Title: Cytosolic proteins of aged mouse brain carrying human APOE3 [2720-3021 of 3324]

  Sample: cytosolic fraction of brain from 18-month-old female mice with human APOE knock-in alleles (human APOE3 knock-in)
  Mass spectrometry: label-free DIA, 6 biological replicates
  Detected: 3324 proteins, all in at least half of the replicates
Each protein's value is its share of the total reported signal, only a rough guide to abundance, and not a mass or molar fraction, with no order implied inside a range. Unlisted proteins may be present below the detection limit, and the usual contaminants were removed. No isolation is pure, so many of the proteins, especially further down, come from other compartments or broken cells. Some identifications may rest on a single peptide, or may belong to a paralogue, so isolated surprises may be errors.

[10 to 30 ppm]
gene	protein_id	description	known_location
Abl2	Q4JIM5	Tyrosine-protein kinase ABL2	cytoplasm and cytoskeleton
Acot1	O55137	Acyl-coenzyme A thioesterase 1	cytoplasm and cytosol
Actn2	Q9JI91	Alpha-actinin-2	cytoplasm and myofibril
Adam11	Q9R1V4	Disintegrin and metalloproteinase domain-containing protein 11	presynaptic cell membrane and perikaryon
Adam23	Q9R1V7	Disintegrin and metalloproteinase domain-containing protein 23	cell membrane and secreted
Aftph	Q80WT5	Aftiphilin	cytoplasm and perinuclear region
Ahsg	P29699	Alpha-2-HS-glycoprotein	secreted
Akap10	O88845	A-kinase anchor protein 10, mitochondrial	mitochondrion and membrane
Aktip	Q64362	AKT-interacting protein	cytoplasm and cell membrane
Alg5	Q9DB25	Dolichyl-phosphate beta-glucosyltransferase	endoplasmic reticulum
Alms1	Q8K4E0	Centrosome-associated protein ALMS1	cytoplasm and cytoskeleton
Ankh	Q9JHZ2	Mineralization regulator ANKH	cell membrane
Ankrd17	Q99NH0	Ankyrin repeat domain-containing protein 17	cytoplasm and nucleus
Arhgef4	Q7TNR9	Rho guanine nucleotide exchange factor 4	cytoplasm
Arl6	O88848	ADP-ribosylation factor-like protein 6	cell projection and cilium membrane
Arpc1b	Q9WV32	Actin-related protein 2/3 complex subunit 1B	cytoplasm and cytoskeleton
Atg5	Q99J83	Autophagy protein 5	cytoplasm and preautophagosomal structure membrane
Atp5me	Q06185	ATP synthase F(0) complex subunit e, mitochondrial	mitochondrion
Bbs1	Q3V3N7	BBSome complex member BBS1	cell projection and cilium membrane
Bcl9	Q9D219	B-cell CLL/lymphoma 9 protein	nucleus
Bltp3b	A2RSJ4	Bridge-like lipid transfer protein family member 3B	cytoplasm and cytosol
Btbd8	D3YUB6	BTB/POZ domain-containing protein 8	cell projection and axon
Cadm1	Q8R5M8	Cell adhesion molecule 1	cell membrane and synaptic cell membrane
Camlg	P49070	Guided entry of tail-anchored proteins factor CAMLG	endoplasmic reticulum
Carns1	Q6ZPS2	Carnosine synthase 1	
Ccdc124	Q9D8X2	Coiled-coil domain-containing protein 124	cytoplasm and cytoskeleton
Ccdc43	Q9CR29	Coiled-coil domain-containing protein 43	
Chn1	Q91V57	N-chimaerin	
Cmtm5	Q9D6G9	CKLF-like MARVEL transmembrane domain-containing protein 5	membrane
Cnksr2	Q80YA9	Connector enhancer of kinase suppressor of ras 2	cytoplasm and membrane
Commd5	Q8R395	COMM domain-containing protein 5	nucleus and cytoplasm
Commd9	Q8K2Q0	COMM domain-containing protein 9	nucleus and cytoplasmic vesicle
Cox6a1	P43024	Cytochrome c oxidase subunit 6A1, mitochondrial	mitochondrion
Crot	Q9DC50	Peroxisomal carnitine O-octanoyltransferase	peroxisome
Cryzl2	Q3UNZ8	Quinone oxidoreductase-like protein 2	
Ctif	Q6PEE2	CBP80/20-dependent translation initiation factor	cytoplasm and perinuclear region
Ctnna1	P26231	Catenin alpha-1	cytoplasm and cytoskeleton
Dag1	Q62165	Dystroglycan 1	secreted and extracellular space
Dctn6	Q9WUB4	Dynactin subunit 6	cytoplasm and cytoskeleton
Dglucy	Q8BH86	D-glutamate cyclase, mitochondrial	mitochondrion
Diaph1	O08808	Protein diaphanous homolog 1	cell membrane and cell projection
Dnaja3	Q99M87	DnaJ homolog subfamily A member 3, mitochondrial	mitochondrion and cytoplasm
Dnaja4	Q9JMC3	DnaJ homolog subfamily A member 4	membrane
Dnajb4	Q9D832	DnaJ homolog subfamily B member 4	cytoplasm and cell membrane
Dnajb6	O54946	DnaJ homolog subfamily B member 6	cytoplasm and perinuclear region
Dnajc3	Q91YW3	DnaJ homolog subfamily C member 3	endoplasmic reticulum
Dnhd1	D3Z2X2	Dynein heavy chain domain-containing protein 1	cell projection and cilium
Dock4	P59764	Dedicator of cytokinesis protein 4	cell membrane and cytoplasm
Dock7	Q8R1A4	Dedicator of cytokinesis protein 7	cell projection and axon
Dpp8	Q80YA7	Dipeptidyl peptidase 8	cytoplasm
Dus3l	Q91XI1	tRNA-dihydrouridine(47) synthase [NAD(P)(+)]-like	
Dym	Q8CHY3	Dymeclin	cytoplasm and Golgi
Dynll1	P63168	Dynein light chain 1, cytoplasmic	cytoplasm and cytoskeleton
Edc4	Q3UJB9	Enhancer of mRNA-decapping protein 4	cytoplasm and p-body
Egln1	Q91YE3	Egl nine homolog 1	cytoplasm and nucleus
Ehbp1	Q69ZW3	EH domain-binding protein 1	cytoplasm and membrane
Eif1ax	Q8BMJ3	Eukaryotic translation initiation factor 1A, X-chromosomal	cytoplasm
Elp2	Q91WG4	Elongator complex protein 2	cytoplasm and nucleus
Emc3	Q99KI3	ER membrane protein complex subunit 3	endoplasmic reticulum
Emc8	O70378	ER membrane protein complex subunit 8	endoplasmic reticulum
Esyt1	Q3U7R1	Extended synaptotagmin-1	endoplasmic reticulum and cell membrane
Exoc5	Q3TPX4	Exocyst complex component 5	cytoplasm and midbody
Faah	O08914	Fatty-acid amide hydrolase 1	endoplasmic reticulum and Golgi
Fam151b	D3YUE4	Protein FAM151B	
Fbxo44	Q8BK26	F-box only protein 44	
Fdx2	Q9CPW2	Ferredoxin-2, mitochondrial	mitochondrion
Fgg	Q8VCM7	Fibrinogen gamma chain	secreted
Fry	E9Q8I9	Protein furry homolog	cytoplasm and cytoskeleton
Gabbr1	Q9WV18	Gamma-aminobutyric acid type B receptor subunit 1	cell membrane and postsynaptic cell membrane
Gabbr2	Q80T41	Gamma-aminobutyric acid type B receptor subunit 2	cell membrane and postsynaptic cell membrane
Gabrb2	P63137	Gamma-aminobutyric acid receptor subunit beta-2	postsynaptic cell membrane and cell membrane
Gabrg2	P22723	Gamma-aminobutyric acid receptor subunit gamma-2	postsynaptic cell membrane and cell membrane
Gemin5	Q8BX17	Gem-associated protein 5	nucleus and nucleoplasm
Ggact	Q923B0	Gamma-glutamylaminecyclotransferase	
Git2	Q9JLQ2	ARF GTPase-activating protein GIT2	
Glmn	Q8BZM1	Glomulin	
Gna14	P30677	Guanine nucleotide-binding protein subunit alpha-14	
Golga2	Q921M4	Golgin subfamily A member 2	Golgi and endoplasmic reticulum
Gprc5b	Q923Z0	G-protein coupled receptor family C group 5 member B	cell membrane and cytoplasmic vesicle membrane
Gstm3	P19639	Glutathione S-transferase Mu 3	cytoplasm
Gstm6	O35660	Glutathione S-transferase Mu 6	cytoplasm
Gtf2f2	Q8R0A0	General transcription factor IIF subunit 2	nucleus
Hbb-b2	P02089	Hemoglobin subunit beta-2	
Hbb-y	P02104	Hemoglobin subunit epsilon-Y2	
Hip1	Q8VD75	Huntingtin-interacting protein 1	cytoplasm and nucleus
Hmgn5	Q9JL35	High mobility group nucleosome-binding domain-containing protein 5	nucleus
Hscb	Q8K3A0	Iron-sulfur cluster co-chaperone protein HscB	cytoplasm and mitochondrion
Iba57	Q8CAK1	Iron-sulfur cluster assembly factor IBA57, mitochondrial	mitochondrion
Igbp1	Q61249	Immunoglobulin-binding protein 1	cytoplasm
Igkc	P01837	Immunoglobulin kappa constant	
Ikbkb	O88351	Inhibitor of nuclear factor kappa-B kinase subunit beta	cytoplasm and nucleus
Ilvbl	Q8BU33	2-hydroxyacyl-CoA lyase 2	endoplasmic reticulum
Irf3	P70671	Interferon regulatory factor 3	cytoplasm and nucleus
Itfg1	Q99KW9	T-cell immunomodulatory protein	secreted and membrane
Itgb2	P11835	Integrin beta-2	cell membrane and membrane raft
Kcnab1	P63143	Voltage-gated potassium channel subunit beta-1	cytoplasm and membrane
Kcnc3	Q63959	Voltage-gated potassium channel KCNC3	cell membrane and presynaptic cell membrane
Klc4	Q9DBS5	Kinesin light chain 4	cytoplasm and cytoskeleton
Ktn1	Q61595	Kinectin	endoplasmic reticulum
L2hgdh	Q91YP0	L-2-hydroxyglutarate dehydrogenase, mitochondrial	mitochondrion
Lactb2	Q99KR3	Endoribonuclease LACTB2	mitochondrion
Larp7	Q05CL8	La-related protein 7	nucleus and nucleoplasm
Lgi3	Q8K406	Leucine-rich repeat LGI family member 3	secreted and cytoplasmic vesicle
Lmbrd2	Q8C561	G-protein coupled receptor-associated protein LMBRD2	cell membrane
Lpp	Q8BFW7	Lipoma-preferred partner homolog	nucleus and cytoplasm
Lsm12	Q9D0R8	Protein LSM12	cytoplasm
Lsm14b	Q8CGC4	Protein LSM14 homolog B	cytoplasm and cytoplasmic ribonucleoprotein granule
Lsm3	P62311	U6 snRNA-associated Sm-like protein LSm3	nucleus
Lsm4	Q9QXA5	U6 snRNA-associated Sm-like protein LSm4	nucleus
Ly6h	Q9WUC3	Lymphocyte antigen 6H	cell membrane
Maoa	Q64133	Amine oxidase [flavin-containing] A	mitochondrion
Map4k3	Q99JP0	Mitogen-activated protein kinase kinase kinase kinase 3	
Mb	P04247	Myoglobin	cytoplasm and sarcoplasm
Mff	Q6PCP5	Mitochondrial fission factor	mitochondrion and peroxisome
Mmab	Q9D273	Corrinoid adenosyltransferase MMAB	mitochondrion
Mnd1	Q8K396	Meiotic nuclear division protein 1 homolog	nucleus
Mras	O08989	Ras-related protein M-Ras	cell membrane
Mrps15	Q9DC71	Small ribosomal subunit protein uS15m	mitochondrion
Mrrf	Q9D6S7	Ribosome-recycling factor, mitochondrial	mitochondrion
Mrtfb	P59759	Myocardin-related transcription factor B	nucleus
Mterf2	Q8BKY8	Transcription termination factor 2, mitochondrial	mitochondrion
Mtmr2	Q9Z2D1	Phosphatidylinositol-3,5-bisphosphate 3-phosphatase MTMR2	cytoplasm and early endosome membrane
Mtnd4	P03911	NADH-ubiquinone oxidoreductase chain 4	mitochondrion
Mycbp2	Q7TPH6	E3 ubiquitin-protein ligase MYCBP2	nucleus and cell projection
N4bp1	Q6A037	NEDD4-binding protein 1	cytoplasm and cytosol
Nanp	Q9CPT3	N-acylneuraminate-9-phosphatase	
Ndufa2	Q9CQ75	NADH dehydrogenase [ubiquinone] 1 alpha subcomplex subunit 2	mitochondrion
Ndufb11	O09111	NADH dehydrogenase [ubiquinone] 1 beta subcomplex subunit 11, mitochondrial	mitochondrion
Ndufb8	Q9D6J5	NADH dehydrogenase [ubiquinone] 1 beta subcomplex subunit 8, mitochondrial	mitochondrion
Ndufs6	P52503	NADH dehydrogenase [ubiquinone] iron-sulfur protein 6, mitochondrial	mitochondrion
Ndufs7	Q9DC70	NADH dehydrogenase [ubiquinone] iron-sulfur protein 7, mitochondrial	mitochondrion
Nlgn2	Q69ZK9	Neuroligin-2	cell membrane and postsynaptic cell membrane
Nrbp2	Q91V36	Nuclear receptor-binding protein 2	cytoplasm
Nrn1	Q8CFV4	Neuritin	cell membrane and synapse
Nrxn2	E9Q7X7	Neurexin-2	presynaptic cell membrane
Nudcd2	Q9CQ48	NudC domain-containing protein 2	chromosome and centromere
Nufip2	Q5F2E7	FMR1-interacting protein NUFIP2	nucleus and cytoplasm
Ogfod1	Q3U0K8	Prolyl 3-hydroxylase OGFOD1	cytoplasm and nucleus
Ogfr	Q99PG2	Opioid growth factor receptor	cytoplasm and nucleus
Olfm1	O88998	Noelin	secreted and synapse
Opa1	P58281	Dynamin-like GTPase OPA1, mitochondrial	mitochondrion
Osbpl11	Q8CI95	Oxysterol-binding protein-related protein 11	late endosome membrane and Golgi
Otud4	B2RRE7	OTU domain-containing protein 4	cytoplasm and nucleus
Otud7b	B2RUR8	OTU domain-containing protein 7B	cytoplasm and nucleus
P01796	P01796	Ig heavy chain V-III region A4	
Pcsk1n	Q9QXV0	ProSAAS	secreted and Golgi
Pde10a	Q8CA95	cAMP and cAMP-inhibited cGMP 3',5'-cyclic phosphodiesterase 10A	cytoplasm and cytosol
Pdp1	Q3UV70	[Pyruvate dehydrogenase [acetyl-transferring]]-phosphatase 1, mitochondrial	mitochondrion
Pgap1	Q3UUQ7	GPI inositol-deacylase	endoplasmic reticulum
Pigs	Q6PD26	GPI-anchor transamidase component PIGS	endoplasmic reticulum
Pitpnm3	Q3UHE1	Membrane-associated phosphatidylinositol transfer protein 3	endomembrane system
Pkd1l1	Q8R526	Polycystin-1-like protein 1	cell projection and cilium membrane
Plaat3	Q8R3U1	Phospholipase A and acyltransferase 3	cell membrane and cytoplasm
Plekhb1	Q9QYE9	Pleckstrin homology domain-containing family B member 1	membrane and cytoplasm
Plxna1	P70206	Plexin-A1	cell membrane
Pmpcb	Q9CXT8	Mitochondrial-processing peptidase subunit beta	mitochondrion
Pnck	Q9QYK9	Calcium/calmodulin-dependent protein kinase type 1B	cytoplasm and nucleus
Pon2	Q62086	Serum paraoxonase/arylesterase 2	membrane
Ppp3r2	Q63811	Calcineurin subunit B type 2	mitochondrion
Prdx4	O08807	Peroxiredoxin-4	cytoplasm and endoplasmic reticulum
Preb	Q9WUQ2	Guanine nucleotide-exchange factor SEC12	endoplasmic reticulum and nucleus
Prpf38b	Q80SY5	Pre-mRNA-splicing factor 38B	nucleus
Prps2	Q9CS42	Ribose-phosphate pyrophosphokinase 2	
Prrc1	Q3UPH1	Protein PRRC1	Golgi and cytoplasm
Prrc2b	Q7TPM1	Protein PRRC2B	
Psme3	P61290	Proteasome activator complex subunit 3	nucleus and cytoplasm
Ptdss1	Q99LH2	Phosphatidylserine synthase 1	endoplasmic reticulum
Pten	O08586	Phosphatidylinositol 3,4,5-trisphosphate 3-phosphatase and dual-specificity protein phosphatase PTEN	cytoplasm and nucleus
Pxn	Q8VI36	Paxillin	cytoplasm and cytoskeleton
Pycr2	Q922Q4	Pyrroline-5-carboxylate reductase 2	cytoplasm and mitochondrion
Ranbp2	Q9ERU9	E3 SUMO-protein ligase RanBP2	nucleus and nuclear pore complex
Rcn1	Q05186	Reticulocalbin-1	endoplasmic reticulum
Rims1	Q99NE5	Regulating synaptic membrane exocytosis protein 1	cell membrane and synapse
Rpap3	Q9D706	RNA polymerase II-associated protein 3	
Rps6kb1	Q8BSK8	Ribosomal protein S6 kinase beta-1	cytoplasm and synapse
Rrm2b	Q6PEE3	Ribonucleoside-diphosphate reductase subunit M2 B	cytoplasm and nucleus
Rtn4ip1	Q924D0	NAD(P)H oxidoreductase RTN4IP1, mitochondrial	mitochondrion
Rwdd4	Q9CPR1	RWD domain-containing protein 4	
S100a11	P50543	Protein S100-A11	cytoplasm and nucleus
S1pr1	O08530	Sphingosine 1-phosphate receptor 1	cell membrane and endosome
Sardh	Q99LB7	Sarcosine dehydrogenase, mitochondrial	mitochondrion
Scamp4	Q9JKV5	Secretory carrier-associated membrane protein 4	membrane
Scn2b	Q56A07	Sodium channel regulatory subunit beta-2	cell membrane and cell projection
Sdc3	Q64519	Syndecan-3	cell membrane
Sec16a	E9QAT4	Protein transport protein Sec16A	endoplasmic reticulum and Golgi
Sel1l	Q9Z2G6	Protein sel-1 homolog 1	endoplasmic reticulum
Sf3b1	Q99NB9	Splicing factor 3B subunit 1	nucleus
Sfxn5	Q925N0	Sideroflexin-5	mitochondrion
Shank3	Q4ACU6	SH3 and multiple ankyrin repeat domains protein 3	cytoplasm and synapse
Slc25a22	Q9D6M3	Mitochondrial glutamate carrier 1	mitochondrion
Slc2a13	Q3UHK1	Proton myo-inositol cotransporter	cell membrane
Slc6a7	Q6PGE7	Sodium-dependent proline transporter	synaptic cell membrane
Slc7a14	Q8BXR1	Solute carrier family 7 member 14	lysosome
Slc8a3	S4R2P9	Sodium/calcium exchanger 3	cell membrane and perikaryon
Smap	Q9R0P4	Small acidic protein	
Snrnp70	Q62376	U1 small nuclear ribonucleoprotein 70 kDa	nucleus and nucleoplasm
Sod3	O09164	Extracellular superoxide dismutase [Cu-Zn]	secreted and extracellular space
Sorl1	O88307	Sortilin-related receptor	Golgi and endosome membrane
Spag7	Q7TNE3	Sperm-associated antigen 7	nucleus
Sqstm1	Q64337	Sequestosome-1	cytoplasmic vesicle and autophagosome
Srp54	P14576	Signal recognition particle subunit SRP54	nucleus and cytoplasm
Srpra	Q9DBG7	Signal recognition particle receptor subunit alpha	endoplasmic reticulum
Srprb	P47758	Signal recognition particle receptor subunit beta	endoplasmic reticulum
Ssbp1	Q9CYR0	Single-stranded DNA-binding protein, mitochondrial	mitochondrion
Ssr1	Q9CY50	Translocon-associated protein subunit alpha	endoplasmic reticulum
Stam2	O88811	Signal transducing adapter molecule 2	cytoplasm and early endosome membrane
Stat3	P42227	Signal transducer and activator of transcription 3	cytoplasm and nucleus
Stk11	Q9WTK7	Serine/threonine-protein kinase STK11	nucleus and cytoplasm
Stx17	Q9D0I4	Syntaxin-17	endoplasmic reticulum and smooth endoplasmic reticulum membrane
Stxbp3	Q60770	Syntaxin-binding protein 3	cytoplasm and cytosol
Syt17	Q920M7	Synaptotagmin-17	membrane
Syt3	O35681	Synaptotagmin-3	cell membrane and cytoplasmic vesicle
Tacc1	Q6Y685	Transforming acidic coiled-coil-containing protein 1	cytoplasm and nucleus
Tbc1d17	Q8BYH7	TBC1 domain family member 17	cytoplasmic vesicle and autophagosome
Tcof1	O08784	Treacle protein	nucleus and nucleolus
Thnsl2	Q80W22	Threonine synthase-like 2	
Tm9sf2	P58021	Transmembrane 9 superfamily member 2	endosome membrane and Golgi
Tmcc2	Q80W04	Transmembrane and coiled-coil domains protein 2	endoplasmic reticulum
Tmem14c	Q9CQN6	Transmembrane protein 14C	mitochondrion
Tmem256	Q5F285	Transmembrane protein 256	membrane
Tmem65	Q4VAE3	Transmembrane protein 65	cell membrane and mitochondrion
Tmpo	Q61029	Lamina-associated polypeptide 2, isoforms beta/delta/epsilon/gamma	nucleus and chromosome
Tnfaip8	Q921Z5	Tumor necrosis factor alpha-induced protein 8	cytoplasm
Tnfaip8l3	Q3TBL6	Tumor necrosis factor alpha-induced protein 8-like protein 3	cytoplasm and cell membrane
Tomm70	Q9CZW5	Mitochondrial import receptor subunit TOM70	mitochondrion
Trmt5	Q9D0C4	tRNA (guanine(37)-N(1))-methyltransferase	mitochondrion and nucleus
Ttc38	A3KMP2	Tetratricopeptide repeat protein 38	
Ttyh3	Q6P5F7	Protein tweety homolog 3	cell membrane
Tubgcp3	P58854	Gamma-tubulin complex component 3	cytoplasm and cytoskeleton
Tusc2	Q9WVF8	Tumor suppressor candidate 2	
U2af1	Q9D883	Splicing factor U2AF 35 kDa subunit	nucleus
Uap1	Q91YN5	UDP-N-acetylhexosamine pyrophosphorylase	cytoplasm and cytosol
Ubac2	Q8R1K1	Ubiquitin-associated domain-containing protein 2	endoplasmic reticulum
Uros	P51163	Uroporphyrinogen-III synthase	cytoplasm and cytosol
Usp11	Q99K46	Ubiquitin carboxyl-terminal hydrolase 11	nucleus and cytoplasm
Vgf	Q0VGU4	Neurosecretory protein VGF	secreted and cytoplasmic vesicle
Vps11	Q91W86	Vacuolar protein sorting-associated protein 11 homolog	late endosome membrane and lysosome
Vps18	Q8R307	Vacuolar protein sorting-associated protein 18 homolog	late endosome membrane and lysosome
Vps28	Q9D1C8	Vacuolar protein sorting-associated protein 28 homolog	cell membrane and late endosome membrane
Vps33b	P59016	Vacuolar protein sorting-associated protein 33B	late endosome membrane and lysosome
Wasf2	Q8BH43	Actin-binding protein WASF2	cytoplasm and cytoskeleton
Washc1	Q8VDD8	WASH complex subunit 1	early endosome membrane and recycling endosome membrane
Wdr11	Q8K1X1	WD repeat-containing protein 11	cytoplasm and cytoskeleton
Wdr45	Q91VM3	WD repeat domain phosphoinositide-interacting protein 4	preautophagosomal structure and cytoplasm
Wdr5	P61965	WD repeat-containing protein 5	nucleus
Wdr81	Q5ND34	WD repeat-containing protein 81	early endosome membrane and late endosome membrane
Wnk1	P83741	Serine/threonine-protein kinase WNK1	cytoplasm and nucleus
Yif1b	Q9CX30	Protein YIF1B	endoplasmic reticulum and Golgi
Zbtb8os	Q505B7	Protein archease	
Zfr	O88532	Zinc finger RNA-binding protein	nucleus and cytoplasm
Znf385a	Q8VD12	Zinc finger protein 385A	cytoplasm and nucleus
Zng1	Q8VEH6	Zinc-regulated GTPase metalloprotein activator 1	nucleus
Zyg11b	Q3UFS0	Protein zyg-11 homolog B	

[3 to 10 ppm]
gene_name	protein_id	description	known_location
Acsl4	Q9QUJ7	Long-chain-fatty-acid--CoA ligase 4	mitochondrion and peroxisome
Adgrl3	Q80TS3	Adhesion G protein-coupled receptor L3	cell membrane and postsynaptic cell membrane
Anxa4	P97429	Annexin A4	zymogen granule membrane
Ap1s2	Q9DB50	AP-1 complex subunit sigma-2	Golgi and cytoplasmic vesicle membrane
Apba2	P98084	Amyloid-beta A4 precursor protein-binding family A member 2	
Aplp2	Q06335	Amyloid beta precursor like protein 2	cell membrane and nucleus
Bag1	Q60739	BAG family molecular chaperone regulator 1	nucleus and cytoplasm
Bcr	Q6PAJ1	Breakpoint cluster region protein	postsynaptic density and cell projection
Cand2	Q6ZQ73	Cullin-associated NEDD8-dissociated protein 2	nucleus
Ccdc25	Q78PG9	Coiled-coil domain-containing protein 25	cell membrane and endomembrane system
Cd99l2	Q8BIF0	CD99 antigen-like protein 2	cell membrane and cell junction
Crlf3	Q9Z2L7	Cytokine receptor-like factor 3	cytoplasm
Ctps2	P70303	CTP synthase 2	
Dennd1a	Q8K382	DENN domain-containing protein 1A	cytoplasmic vesicle and clathrin-coated vesicle membrane
Dmac2l	Q9CRA7	ATP synthase subunit s, mitochondrial	mitochondrion
Eftud2	O08810	116 kDa U5 small nuclear ribonucleoprotein component	nucleus
Epha4	Q03137	Ephrin type-A receptor 4	cell membrane and cell projection
Faf2	Q3TDN2	FAS-associated factor 2	cytoplasm and lipid droplet
Gabrb1	P50571	Gamma-aminobutyric acid receptor subunit beta-1	postsynaptic cell membrane and cell membrane
Gc	P21614	Vitamin D-binding protein	secreted
Gde1	Q9JL56	Glycerophosphodiester phosphodiesterase 1	cell membrane and cytoplasmic vesicle membrane
Gosr2	O35166	Golgi SNAP receptor complex member 2	Golgi and endoplasmic reticulum
Itgb8	Q0VBD0	Integrin beta-8	cell membrane
Kctd16	Q5DTY9	BTB/POZ domain-containing protein KCTD16	presynaptic cell membrane and postsynaptic cell membrane
Kdsr	Q6GV12	3-ketodihydrosphingosine reductase	endoplasmic reticulum
Mettl13	Q91YR5	eEF1A lysine and N-terminal methyltransferase	cytoplasm and nucleus
Mug1	P28665	Murinoglobulin-1	secreted
Naa11	Q3UX61	N-alpha-acetyltransferase 11	cytoplasm and nucleus
Ndufs4	Q9CXZ1	NADH dehydrogenase [ubiquinone] iron-sulfur protein 4, mitochondrial	mitochondrion
Niban2	Q8R1F1	Protein Niban 2	cytoplasm and cytosol
Nptxr	Q99J85	Neuronal pentraxin receptor	membrane
Nsun2	Q1HFZ0	RNA cytosine C(5)-methyltransferase NSUN2	nucleus and nucleolus
Pgm5	Q8BZF8	Phosphoglucomutase-like protein 5	cell junction and adherens junction
Phyhd1	Q9DB26	Phytanoyl-CoA dioxygenase domain-containing protein 1	
Ppih	Q9D868	Peptidyl-prolyl cis-trans isomerase H	nucleus and cytoplasm
Ppp4r3a	Q6P2K6	Serine/threonine-protein phosphatase 4 regulatory subunit 3A	cytoplasm and cytoskeleton
Ppp6r1	Q7TSI3	Serine/threonine-protein phosphatase 6 regulatory subunit 1	cytoplasm
Ralbp1	Q62172	RalA-binding protein 1	cell membrane and cytoplasm
Ranbp9	P69566	Ran-binding protein 9	cytoplasm and cell membrane
Rtf1	A2AQ19	RNA polymerase-associated protein RTF1 homolog	nucleus and nucleoplasm
Scyl1	Q9EQC5	N-terminal kinase-like protein	cytoplasm and cytoskeleton
Setd3	Q91WC0	Actin-histidine N-methyltransferase	cytoplasm and nucleus
Sf3a3	Q9D554	Splicing factor 3A subunit 3	nucleus
Shtn1	Q8K2Q9	Shootin-1	perikaryon and cell projection
Sqor	Q9R112	Sulfide:quinone oxidoreductase, mitochondrial	mitochondrion
Tbc1d15	Q9CXF4	TBC1 domain family member 15	cytoplasm
Tbc1d5	Q80XQ2	TBC1 domain family member 5	endosome membrane and cytoplasmic vesicle
Tnik	P83510	Traf2 and NCK-interacting protein kinase	nucleus and cytoplasm
Tsc1	Q9EP53	Hamartin	lysosome and cytoplasm